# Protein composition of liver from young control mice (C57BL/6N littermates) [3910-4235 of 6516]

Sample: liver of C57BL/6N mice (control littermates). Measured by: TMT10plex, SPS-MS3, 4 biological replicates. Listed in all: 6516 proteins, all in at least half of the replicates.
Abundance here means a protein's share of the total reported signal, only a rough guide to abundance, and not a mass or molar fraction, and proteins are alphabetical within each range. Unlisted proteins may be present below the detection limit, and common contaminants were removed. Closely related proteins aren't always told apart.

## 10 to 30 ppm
5730455P16Rik (Protein Njmu-R1); Aamp (Angio-associated migratory cell protein); Abcb10 (ATP-binding cassette sub-family B member 10, mitochondrial); Abhd2 (Monoacylglycerol lipase ABHD2); Acad12 (Acyl-Coenzyme A dehydrogenase family, member 12); Acss2 (Acetyl-coenzyme A synthetase, cytoplasmic); Adgrf5 (Adhesion G protein-coupled receptor F5); Afg1l (AFG1-like ATPase); Agrn (Agrin); Ampd2 (AMP deaminase 2).
Angptl6 (Angiopoietin-related protein 6); Ankrd49 (Ankyrin repeat domain-containing protein 49); Apcs (Serum amyloid P-component); Apod (Apolipoprotein D); Arap1 (Arf-GAP with Rho-GAP domain, ANK repeat and PH domain-containing protein 1); Arhgef17 (Rho guanine nucleotide exchange factor 17); Arhgef18 (Rho guanine nucleotide exchange factor 18); Arhgef5 (Rho guanine nucleotide exchange factor 5); Arrb2 (Beta-arrestin-2); Ash2l (Set1/Ash2 histone methyltransferase complex subunit ASH2).
Asns (Asparagine synthetase [glutamine-hydrolyzing]); Atad2 (ATPase family AAA domain-containing protein 2); Atg5 (Autophagy protein 5); Atl2 (Atlastin-2); Atp6v0a2 (V-type proton ATPase 116 kDa subunit a 2); Atp6v0d1 (V-type proton ATPase subunit d 1); Atp6v1f (V-type proton ATPase subunit F); Atpaf1 (ATP synthase mitochondrial F1 complex assembly factor 1); Babam1 (BRISC and BRCA1-A complex member 1); Bbx (HMG box transcription factor BBX).
Bcap29 (B-cell receptor-associated protein 29); Bcl2l1 (Bcl-2-like protein 1); C1qa (Complement C1q subcomponent subunit A); C1rl (Complement C1r subcomponent-like protein); Ccdc167 (Coiled-coil domain-containing protein 167); Ccdc43 (Coiled-coil domain-containing protein 43); Ccz1 (Vacuolar fusion protein CCZ1 homolog); Cdc40 (Pre-mRNA-processing factor 17); Cdc42bpa (Serine/threonine-protein kinase MRCK alpha); Cdc42ep4 (Cdc42 effector protein 4).
Cdk2 (Cyclin-dependent kinase 2); Cdkn1c (Cyclin-dependent kinase inhibitor 1C); Cebpb (CCAAT/enhancer-binding protein beta); Cenpc (Centromere protein C); Cep112 (Centrosomal protein of 112 kDa); Cep135 (Centrosomal protein of 135 kDa); Cep41 (Centrosomal protein of 41 kDa); Ces1f (Carboxylesterase 1F); Chil3 (Chitinase-like protein 3); Clca3a1 (Calcium-activated chloride channel regulator 3A-1).
Cmpk2 (UMP-CMP kinase 2, mitochondrial); Cnot2 (CCR4-NOT transcription complex subunit 2); Commd7 (COMM domain-containing protein 7); Coq4 (Ubiquinone biosynthesis protein COQ4 homolog, mitochondrial); Cpeb2 (Cytoplasmic polyadenylation element binding protein 2); Cpsf2 (Cleavage and polyadenylation specificity factor subunit 2); Cpsf4 (Cleavage and polyadenylation specificity factor subunit 4); Crocc (Rootletin); Crym (Ketimine reductase mu-crystallin); Csnk1d (Casein kinase I isoform delta).
Custos (Protein CUSTOS); Cygb (Cytoglobin); Cyp2f2 (Cytochrome P450 2F2); Cyrib (CYFIP-related Rac1 interactor B); D2hgdh (D-2-hydroxyglutarate dehydrogenase, mitochondrial); Daam1 (Disheveled-associated activator of morphogenesis 1); Dab2ip (Disabled homolog 2-interacting protein); Dapk3 (Death-associated protein kinase 3); Dcaf13 (DDB1- and CUL4-associated factor 13); Dcaf8 (DDB1- and CUL4-associated factor 8).
Ddhd1 (Phospholipase DDHD1); Ddx20 (Probable ATP-dependent RNA helicase DDX20); Ddx28 (Probable ATP-dependent RNA helicase DDX28); Dffa (DNA fragmentation factor subunit alpha); Dgkz (Diacylglycerol kinase); Dhrs11 (Dehydrogenase/reductase SDR family member 11); Dmac2l (ATP synthase subunit s, mitochondrial); Dnajc25 (DnaJ homolog subfamily C member 25); Dnmbp (Dynamin-binding protein); Dock2 (Dedicator of cytokinesis protein 2).
Dock4 (Dedicator of cytokinesis protein 4); Dpf2 (Zinc finger protein ubi-d4); Drap1 (Dr1-associated corepressor); Dut (Deoxyuridine 5'-triphosphate nucleotidohydrolase); Edem3 (ER degradation-enhancing alpha-mannosidase-like protein 3); Ehmt1 (Histone-lysine N-methyltransferase EHMT1); Eif1a (Eukaryotic translation initiation factor 1A); Emc3 (ER membrane protein complex subunit 3); Epb41l1 (Band 4.1-like protein 1); Eps8 (Epidermal growth factor receptor kinase substrate 8).
Esam (Endothelial cell-selective adhesion molecule); Exosc2 (Exosome complex component RRP4); Exosc3 (Exosome complex component RRP40); Faim (Fas apoptotic inhibitory molecule 1); Fam185a (Protein FAM185A); Fam210b (Protein FAM210B, mitochondrial); Fars2 (Phenylalanine--tRNA ligase, mitochondrial); Fbln5 (Fibulin-5); Fcsk (L-fucose kinase); Fermt3 (Fermitin family homolog 3).
Fgf1 (Fibroblast growth factor 1); Fig4 (Polyphosphoinositide phosphatase); Fpgs (Folylpolyglutamate synthase, mitochondrial); Fra10ac1 (Protein FRA10AC1 homolog); Gabarapl2 (Gamma-aminobutyric acid receptor-associated protein-like 2); Galnt2 (Polypeptide N-acetylgalactosaminyltransferase 2); Get3 (ATPase GET3); Git1 (ARF GTPase-activating protein GIT1); Gls (Glutaminase kidney isoform, mitochondrial); Golga1 (Golgin subfamily A member 1).
Golph3 (Golgi phosphoprotein 3); Gpc4 (Glypican-4); Gprc5c (G-protein coupled receptor family C group 5 member C); Gtf3c5 (General transcription factor 3C polypeptide 5); Gucy1a1 (Guanylate cyclase soluble subunit alpha-1); Hdac4 (Histone deacetylase 4); Herc4 (Probable E3 ubiquitin-protein ligase HERC4); Hmga1 (High mobility group protein HMG-I/HMG-Y); Hspb8 (Heat shock protein beta-8); Ighm (Immunoglobulin heavy constant mu).
Il1rn (Interleukin-1 receptor antagonist protein); Impdh1 (Inosine-5'-monophosphate dehydrogenase 1); Inpp5d (Phosphatidylinositol 3,4,5-trisphosphate 5-phosphatase 1); Ints1 (Integrator complex subunit 1); Ipo5 (Importin-5); Irak4 (Interleukin-1 receptor-associated kinase 4); Ireb2 (Iron-responsive element-binding protein 2); Irf2bp1 (Interferon regulatory factor 2-binding protein 1); Kdm2a (Lysine-specific demethylase 2A); Khdc4 (KH homology domain-containing protein 4).
Kin (DNA/RNA-binding protein KIN17); Klhdc4 (Kelch domain-containing protein 4); Kri1 (Protein KRI1 homolog); Lancl1 (Glutathione S-transferase LANCL1); Lgals8 (Galectin-8); Lifr (Leukemia inhibitory factor receptor); Lmf1 (Lipase maturation factor 1); Lrch3 (DISP complex protein LRCH3); Luc7l (Putative RNA-binding protein Luc7-like 1); Lyrm9 (LYR motif-containing protein 9).
Lyve1 (Lymphatic vessel endothelial hyaluronic acid receptor 1); Lzts3 (Leucine zipper putative tumor suppressor 3); Macf1; Mak16 (Protein MAK16 homolog); Map4k3 (Mitogen-activated protein kinase kinase kinase kinase 3); Maz (Myc-associated zinc finger protein); Mbd3 (Methyl-CpG-binding domain protein 3); Mcu (Calcium uniporter protein, mitochondrial); Med22 (Mediator of RNA polymerase II transcription subunit 22); Metap1d (Methionine aminopeptidase 1D, mitochondrial).
Mff (Mitochondrial fission factor); Mga (MAX gene-associated protein); Mgme1 (Mitochondrial genome maintenance exonuclease 1); Mmp14 (Matrix metalloproteinase-14); Mndal (Myeloid nuclear differentiation antigen like); Mrfap1 (MORF4 family-associated protein 1); Mrpl48 (Large ribosomal subunit protein mL48); Mrps2 (Small ribosomal subunit protein uS2m); Mterf2 (Transcription termination factor 2, mitochondrial); Mthfs (5-formyltetrahydrofolate cyclo-ligase).
Myof (Myoferlin); N4bp2 (NEDD4-binding protein 2-like 2); Naaladl2 (N-acetylated alpha-linked acidic dipeptidase-like 2); Nanp (N-acylneuraminate-9-phosphatase); Nat2 (Arylamine N-acetyltransferase 2); Nat9 (Alpha/beta-tubulin-N-acetyltransferase 9); Nav2 (Neuron navigator 2); Ncf2 (Neutrophil cytosol factor 2); Ndrg1 (Protein NDRG1); Ndufaf3 (NADH dehydrogenase [ubiquinone] 1 alpha subcomplex assembly factor 3).
Necap2 (Adaptin ear-binding coat-associated protein 2); Nedd1 (Protein NEDD1); Nedd4l (E3 ubiquitin-protein ligase NEDD4-like); Neu1 (Sialidase-1); Nfya (Nuclear transcription factor Y subunit alpha); Nmnat1 (Nicotinamide/nicotinic acid mononucleotide adenylyltransferase 1); Npc1 (NPC intracellular cholesterol transporter 1); Npnt (Nephronectin); Nsrp1 (Nuclear speckle splicing regulatory protein 1); Nudt2 (Bis(5'-nucleosyl)-tetraphosphatase [asymmetrical]).
Ogn (Mimecan); Onecut2/Onecut1/Onecut3 (One cut domain family member 2); Opa3 (Optic atrophy 3 protein homolog); Osbpl8 (Oxysterol-binding protein-related protein 8); Oxnad1 (Oxidoreductase NAD-binding domain-containing protein 1); P01638 (Ig kappa chain V-V region L6); P10404 (MLV-related proviral Env polyprotein); Pak4 (Serine/threonine-protein kinase PAK 4); Pcif1 (mRNA (2'-O-methyladenosine-N(6)-)-methyltransferase); Pcmtd1 (Protein-L-isoaspartate O-methyltransferase domain-containing protein 1).
Pde4c (3',5'-cyclic-AMP phosphodiesterase 4C); Pdlim4 (PDZ and LIM domain protein 4); Pdzd11 (PDZ domain-containing protein 11); Peg3 (Paternally-expressed gene 3 protein); Pigt (GPI-anchor transamidase component PIGT); Pla2g7 (Platelet-activating factor acetylhydrolase); Pnisr (Arginine/serine-rich protein PNISR); Polb (DNA polymerase beta); Pold3 (DNA polymerase delta subunit 3); Polr1d (DNA-directed RNA polymerases I and III subunit RPAC2).
Polr1g (DNA-directed RNA polymerase I subunit RPA34); Pomp (Proteasome maturation protein); Pop7 (Ribonuclease P protein subunit p20); Ppan (Suppressor of SWI4 1 homolog); Ppih (Peptidyl-prolyl cis-trans isomerase H); Ppp1r14a (Protein phosphatase 1 regulatory subunit 14A); Ppp4r3b (Serine/threonine-protein phosphatase 4 regulatory subunit 3B); Ppp6c (Serine/threonine-protein phosphatase 6 catalytic subunit); Ppp6r2 (Serine/threonine-protein phosphatase 6 regulatory subunit 2); Prcc (Papillary Renal Cell carcinoma (Translocation-associated)).
Prpf40b (Pre-mRNA-processing factor 40 homolog B); Ptgfrn (Prostaglandin F2 receptor negative regulator); Ptgr1 (Prostaglandin reductase 1); Ptk2b (Protein-tyrosine kinase 2-beta); Ptk7 (Inactive tyrosine-protein kinase 7); Ptpn1 (Tyrosine-protein phosphatase non-receptor type 1); Pus1 (Pseudouridylate synthase 1 homolog); Pyroxd2 (Pyridine nucleotide-disulfide oxidoreductase domain-containing protein 2); Q9CRC3 (UPF0235 protein C15orf40 homolog); Q9D7E4 (UPF0449 protein C19orf25 homolog).
Rab32 (Ras-related protein Rab-32); Rab5c (Ras-related protein Rab-5C); Rabif (Guanine nucleotide exchange factor MSS4); Rapgef2 (Rap guanine nucleotide exchange factor 2); Rbbp4 (Histone-binding protein RBBP4); Rbm5 (RNA-binding protein 5); Rbms1 (RNA binding motif, single stranded interacting protein 1); Rbx1 (E3 ubiquitin-protein ligase RBX1); Rdh5 (Retinol dehydrogenase 5); Reep6 (Receptor expression-enhancing protein 6).
Rfx5 (DNA-binding protein Rfx5); Rin3 (Ras and Rab interactor 3); Rnf25 (E3 ubiquitin-protein ligase RNF25); rp9 (Retinitis pigmentosa 9 protein homolog); Rps19bp1 (Active regulator of SIRT1); Rreb1 (Ras-responsive element-binding protein 1); Rrp9 (U3 small nucleolar RNA-interacting protein 2); Rsc1a1 (Regulatory solute carrier protein family 1 member 1); S100a1 (Protein S100-A1); Sbno1 (Protein strawberry notch homolog 1).
Sde2 (Splicing regulator SDE2); Secisbp2 (Selenocysteine insertion sequence-binding protein 2); Sel1l (Protein sel-1 homolog 1); Septin5 (Septin-5); Serpina10 (Protein Z-dependent protease inhibitor); Siae (Sialate O-acetylesterase); Siglec1 (Sialoadhesin); Sike1 (Suppressor of IKBKE 1); Sirpa (Tyrosine-protein phosphatase non-receptor type substrate 1); Slx9 (Ribosome biogenesis protein SLX9 homolog).
Smc5 (Structural maintenance of chromosomes protein 5); Smg6 (Telomerase-binding protein EST1A); Smg9 (Nonsense-mediated mRNA decay factor SMG9); Smpd2 (Sphingomyelin phosphodiesterase 2); Snx15 (Sorting nexin-15); Sos1 (Son of sevenless homolog 1); Spc25 (Kinetochore protein Spc25); Src (Proto-oncogene tyrosine-protein kinase Src); Stk11 (Serine/threonine-protein kinase STK11); Stx8 (Syntaxin-8).
Suds3 (Sin3 histone deacetylase corepressor complex component SDS3); Synj1 (Synaptojanin-1); Tab2 (TGF-beta-activated kinase 1 and MAP3K7-binding protein 2); Taf1 (Transcription initiation factor TFIID subunit 1); Taf3 (Transcription initiation factor TFIID subunit 3); Tanc1 (Protein TANC1); Tatdn1 (Deoxyribonuclease TATDN1); Tax1bp3 (Tax1-binding protein 3); Tbce (Tubulin-specific chaperone E); Tbck (TBC domain-containing protein kinase-like protein).
Tcf20 (Transcription factor 20); Tdg (G/T mismatch-specific thymine DNA glycosylase); Tdrp (Testis development-related protein); Terf2 (Telomeric repeat-binding factor 2); Tex264 (Testis-expressed protein 264 homolog); Thoc5 (THO complex subunit 5 homolog); Thtpa (Thiamine-triphosphatase); Thumpd2 (U6 snRNA (guanine-N(2))-methyltransferase THUMPD2); Timm10b (Mitochondrial import inner membrane translocase subunit Tim10 B); Timmdc1 (Complex I assembly factor TIMMDC1, mitochondrial).
Tlk2 (Serine/threonine-protein kinase tousled-like 2); Tmem106b (Transmembrane protein 106B); Tmem126a (Transmembrane protein 126A); Tmx2 (Thioredoxin-related transmembrane protein 2); Top1mt (DNA topoisomerase I, mitochondrial); Top3b (DNA topoisomerase 3-beta-1); Tp53bp2 (Apoptosis-stimulating of p53 protein 2); Trim2 (Tripartite motif-containing protein 2); Trim32 (E3 ubiquitin-protein ligase TRIM32); Trub1 (Pseudouridylate synthase TRUB1).
Tsc2 (Tuberin); Tsen34 (tRNA-splicing endonuclease subunit Sen34); Tubgcp2 (Gamma-tubulin complex component 2); Txndc9 (Thioredoxin domain-containing protein 9); Ube2h (Ubiquitin-conjugating enzyme E2 H); Ube2z (Ubiquitin-conjugating enzyme E2 Z); Ubl7 (Ubiquitin-like protein 7); Uckl1 (Uridine-cytidine kinase-like 1); Ugt2a3 (UDP-glucuronosyltransferase 2A3); Ugt2b35 (UDP-glucuronosyltransferase).
Usp25 (Ubiquitin carboxyl-terminal hydrolase 25); Vps13a (Intermembrane lipid transfer protein VPS13A); Vps33b (Vacuolar protein sorting-associated protein 33B); Vps45 (Vacuolar protein sorting-associated protein 45); Vta1 (Vacuolar protein sorting-associated protein VTA1 homolog); Vwf (von Willebrand factor); Wac (WW domain-containing adapter protein with coiled-coil); Wapl (Wings apart-like protein homolog); Was (Actin nucleation-promoting factor WAS); Wwc1 (Protein KIBRA).
Yju2 (Splicing factor YJU2); Ypel5 (Protein yippee-like 5); Zbtb20 (Zinc finger and BTB domain-containing protein 20); Zfp292 (Zinc finger protein 292); Znf143 (Zinc finger protein 143); Znf148 (Zinc finger protein 148); Znf281 (Zinc finger protein 281); Znf318 (Zinc finger protein 318); Znf592 (Zinc finger protein 592); Znf609 (Zinc finger protein 609).
Znf655 (Zinc finger protein 655); Znf740 (Zinc finger protein 740); Znf800 (Zinc finger protein 800); Zng1 (Zinc-regulated GTPase metalloprotein activator 1); Zscan26 (Zinc finger and SCAN domain-containing protein 26); Zzef1 (Zinc finger ZZ-type and EF-hand domain-containing protein 1).